**MOB kinase activator 3A (MOB3A), Sus scrofa**

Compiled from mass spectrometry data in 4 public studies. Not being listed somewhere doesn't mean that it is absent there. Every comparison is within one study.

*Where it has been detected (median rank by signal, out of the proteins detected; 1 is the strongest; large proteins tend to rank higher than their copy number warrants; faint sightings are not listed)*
- lung [#3500 of 6100 (1 study)]
- pancreas [#3800 of 6900 (1 study)]
- liver [#3800 of 5600 (1 study)]
- pancreatic ductal organoids [#5500 of 8300 (1 study)]